# Protein changes in PSTK-knockout versus wild-type human HT-1080 cells under glutathione depletion (1 to 202 of 608)

Both PSTK-knockout and parental HT-1080 cells were treated with buthionine sulfoximine, which depletes glutathione by inhibiting its first synthetic enzyme. Without PSTK, cells cannot produce selenocysteine and so lack selenoproteins such as GPX4 and thioredoxin reductase. Liproxstatin-1 was present to prevent ferroptotic death.

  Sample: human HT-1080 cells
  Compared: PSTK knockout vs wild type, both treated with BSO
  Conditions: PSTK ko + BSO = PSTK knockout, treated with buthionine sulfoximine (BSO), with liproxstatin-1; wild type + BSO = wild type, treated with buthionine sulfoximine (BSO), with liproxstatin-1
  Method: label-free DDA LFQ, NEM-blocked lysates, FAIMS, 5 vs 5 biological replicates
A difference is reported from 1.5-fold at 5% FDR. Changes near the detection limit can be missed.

Of 4243 proteins tested, 287 were higher and 321 lower in “PSTK ko + BSO” than in “wild type + BSO”.

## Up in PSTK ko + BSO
HSD11B1: 32-fold, 5/5 agree; HMOX1: 26-fold, 5/5 agree; ALDH1L1: 11-fold, 5/5 agree; NCK2: 9.7-fold, 5/5 agree; STARD13: 9.4-fold, 5/5 agree; CIT: 7.3-fold, 5/5 agree; KCTD10: 7.1-fold, 3/3 agree; HMMR: 7-fold, 5/5 agree; IQGAP3: 6.9-fold, 5/5 agree; TRAF1: 6.7-fold, 5/5 agree; TPM4: 6.7-fold, 5/5 agree; DYSF: 6.7-fold, 5/5 agree; AKR1C3: 6.7-fold, 5/5 agree; AMOTL2: 6.1-fold, 5/5 agree; TRIM16: 5.7-fold, 5/5 agree; DNM1: 5.4-fold, 5/5 agree; CD82: 4.8-fold, 5/5 agree; HSPA1A/HSPA1B: 4.6-fold, 5/5 agree; TPM3: 4.5-fold, 5/5 agree; ERAP1: 4.5-fold, 5/5 agree.
SESN2: 4.3-fold, 5/5 agree; PLAT: 4.2-fold, 5/5 agree; GSTM3: 4.1-fold, 5/5 agree; POMP: 4-fold, 4/4 agree; GCLM: 3.8-fold, 5/5 agree; MYO10: 3.8-fold, 5/5 agree; CCND1: 3.7-fold, 5/5 agree; PDE4DIP: 3.6-fold, 5/5 agree; NQO1: 3.6-fold, 5/5 agree; AURKA: 3.6-fold, 5/5 agree; RNF149: 3.6-fold, 5/5 agree; SMTN: 3.5-fold, 5/5 agree; H6PD: 3.4-fold, 5/5 agree; ERAP2: 3.4-fold, 5/5 agree; MYH16: 3.3-fold, 5/5 agree; ITGB2: 3.3-fold, 4/4 agree; FAH: 3.2-fold, 5/5 agree; DIAPH3: 3.2-fold, 5/5 agree; COG2: 3.1-fold, 5/5 agree; IKBKG: 3.1-fold, 5/5 agree.
SERPINB2: 3.1-fold, 5/5 agree; SPRY4: 3.1-fold, 5/5 agree; RELCH: 3.1-fold, 5/5 agree; SLFN5: 3-fold, 5/5 agree; RASA1: 3-fold, 5/5 agree; CAP2: 2.9-fold, 5/5 agree; BCL10: 2.9-fold, 5/5 agree; LACTB: 2.8-fold, 5/5 agree; APOBEC3B: 2.8-fold, 5/5 agree; CHMP5: 2.7-fold, 5/5 agree; HPCAL1/HPCA: 2.7-fold, 5/5 agree; DLGAP5: 2.6-fold, 4/4 agree; ECI2: 2.6-fold, 5/5 agree; FHL2: 2.6-fold, 5/5 agree; ANKH: 2.6-fold, 5/5 agree; SYNPO: 2.5-fold, 5/5 agree; ROCK1: 2.5-fold, 5/5 agree; COG3: 2.5-fold, 5/5 agree; ALDH3A2: 2.5-fold, 5/5 agree; STX12: 2.4-fold, 4/4 agree.
TMEM205: 2.4-fold, 5/5 agree; TPM2: 2.4-fold, 5/5 agree; COX15: 2.4-fold, 5/5 agree; NF1: 2.4-fold, 5/5 agree; TRPV2: 2.4-fold, 5/5 agree; TJP1: 2.3-fold, 5/5 agree; LRP1: 2.3-fold, 5/5 agree; LCP1: 2.3-fold, 5/5 agree; HAGH: 2.3-fold, 5/5 agree; COG7: 2.3-fold, 4/5 agree; DNAJB6: 2.3-fold, 5/5 agree; NRP2: 2.2-fold, 5/5 agree; KIAA1217: 2.2-fold, 4/5 agree; ITSN1: 2.2-fold, 4/4 agree; FMNL2: 2.2-fold, 5/5 agree; CCNB1: 2.2-fold, 5/5 agree; STUB1: 2.1-fold, 5/5 agree; LRCH1: 2.1-fold, 5/5 agree; KDELR1: 2.1-fold, 4/4 agree; PLAUR: 2.1-fold, 5/5 agree.
CTSB: 2.1-fold, 5/5 agree; SUCLA2: 2.1-fold, 5/5 agree; PLS3: 2.1-fold, 5/5 agree; CBR1: 2.1-fold, 5/5 agree.

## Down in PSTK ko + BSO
COL6A3: 11-fold, 5/5 agree; DHRS2: 10-fold, 5/5 agree; ENPP1: 4.5-fold, 2/2 agree; HELLS: 4.3-fold, 5/5 agree; TACC1: 4.2-fold, 3/3 agree; AHNAK2: 4.1-fold, 5/5 agree; RPL22L1: 3.8-fold, 5/5 agree; PELP1: 3.7-fold, 5/5 agree; POLRMT: 3.6-fold, 5/5 agree; RAD50: 3.6-fold, 4/4 agree; GPC1: 3.6-fold, 2/2 agree; UBE3A: 3.3-fold, 5/5 agree; UBR7: 3.3-fold, 2/2 agree; HSD17B12: 3.3-fold, 5/5 agree.
EPS8: 3.2-fold, 3/3 agree; RHOBTB3: 3.2-fold, 3/3 agree; SUGP1: 3.2-fold, 3/3 agree; CIZ1: 3.1-fold, 2/2 agree; WDR18: 3.1-fold, 5/5 agree; SEMA7A: 3-fold, 5/5 agree; OBI1: 3-fold, 2/2 agree; EFEMP1: 3-fold, 2/2 agree; USP19: 2.9-fold, 4/4 agree; SLC25A4: 2.9-fold, 5/5 agree; KIAA1671: 2.9-fold, 2/2 agree; MPST: 2.8-fold, 5/5 agree; PINX1: 2.8-fold, 3/3 agree; SLC25A22: 2.7-fold, 5/5 agree.
ATAD2: 2.7-fold, 2/2 agree; NIBAN2: 2.7-fold, 5/5 agree; HPF1: 2.7-fold, 3/3 agree; COL4A2: 2.6-fold, 3/3 agree; POTEE/POTEF/POTEI/…: 2.6-fold, 4/4 agree; ARMC6: 2.6-fold, 4/4 agree; CDC7: 2.5-fold, 5/5 agree; UBAC1: 2.5-fold, 3/3 agree; RBM15B: 2.5-fold, 2/2 agree; POLA1: 2.5-fold, 5/5 agree; PRSS23: 2.5-fold, 4/4 agree; RRM1: 2.5-fold, 5/5 agree; GTF3C4: 2.5-fold, 5/5 agree; TEX10: 2.5-fold, 5/5 agree.
CFTR: 2.5-fold, 4/4 agree; H1-10: 2.4-fold, 5/5 agree; NT5DC3: 2.4-fold, 4/4 agree; STK38L: 2.4-fold, 2/2 agree; RIOX2: 2.4-fold, 5/5 agree; ATRX: 2.4-fold, 3/3 agree; EPM2AIP1: 2.4-fold, 5/5 agree; SSX1: 2.4-fold, 5/5 agree; DNAH9: 2.4-fold, 4/4 agree; CTAG1A: 2.4-fold, 4/4 agree; PARN: 2.4-fold, 5/5 agree; TCF20: 2.3-fold, 4/4 agree; KYAT1: 2.3-fold, 5/5 agree; H1-0: 2.3-fold, 5/5 agree.
MARCKSL1: 2.3-fold, 3/3 agree; CD59: 2.3-fold, 4/4 agree; DCAF1: 2.3-fold, 5/5 agree; MAD1L1: 2.3-fold, 5/5 agree; KAT7: 2.2-fold, 5/5 agree; LRIF1: 2.2-fold, 2/2 agree; FTL: 2.2-fold, 4/5 agree; CHID1: 2.2-fold, 5/5 agree; WDR48: 2.2-fold, 5/5 agree; CRIP2: 2.2-fold, 5/5 agree; NHLRC2: 2.2-fold, 5/5 agree; WIPF2: 2.2-fold, 3/3 agree; PPP2R3A: 2.2-fold, 3/3 agree; ADI1: 2.2-fold, 5/5 agree.
HMCES: 2.2-fold, 2/2 agree; DTX3L: 2.2-fold, 5/5 agree; RAB43: 2.2-fold, 4/4 agree; TRIM32: 2.2-fold, 4/4 agree; PARP14: 2.1-fold, 2/2 agree; BUB1B: 2.1-fold, 4/4 agree; GPN1: 2.1-fold, 5/5 agree; DPP7: 2.1-fold, 5/5 agree; CREBBP: 2.1-fold, 3/3 agree; LRRC8A: 2.1-fold, 5/5 agree; LRBA: 2.1-fold, 2/2 agree; MFF: 2-fold, 5/5 agree; SPARC: 2-fold, 5/5 agree.

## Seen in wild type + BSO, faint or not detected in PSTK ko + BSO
ANXA3: 5/5 replicates; SERPINE2: 5/5 replicates; NUSAP1: 5/5 replicates; GOLM1: 4/5 replicates; OXSM: 5/5 replicates; MTPAP: 4/5 replicates; TTC38: 4/5 replicates; UAP1L1: 5/5 replicates.
DAG1: 4/5 replicates; ZNF768: 4/5 replicates; EDIL3: 5/5 replicates; INTS7: 4/5 replicates; SEPHS2: 5/5 replicates; ANKRD52: 5/5 replicates; ZNF609: 4/5 replicates; BRD8: 5/5 replicates.
ANKZF1: 5/5 replicates; GPX1: 5/5 replicates; CDCA7L: 5/5 replicates; CASP6: 4/5 replicates; TXLNG/TXLNGY: 4/5 replicates; KIF20A: 5/5 replicates; VANGL1: 4/5 replicates; TEFM: 4/5 replicates.
PGM2L1: 4/5 replicates; MET: 4/5 replicates; RBM38/RBM24: 4/5 replicates; TTC17: 5/5 replicates; PARP9: 5/5 replicates; RIPOR1: 4/5 replicates; WDR76: 4/5 replicates; BEND3: 5/5 replicates.
GK2: 4/5 replicates; ATP9A/ATP9B: 5/5 replicates; TRPC4AP: 5/5 replicates.

Heme oxygenase 1 rises about 26-fold, more than in untreated knockout cells, alongside NRF2 targets such as GCLM, AKR1C3 and GSTM3 and the stress protein sestrin-2. Selenophosphate synthetase 2, itself a selenoprotein in humans, was not detected in the knockout. Because the knockout is a separate line, some changes may reflect clonal differences.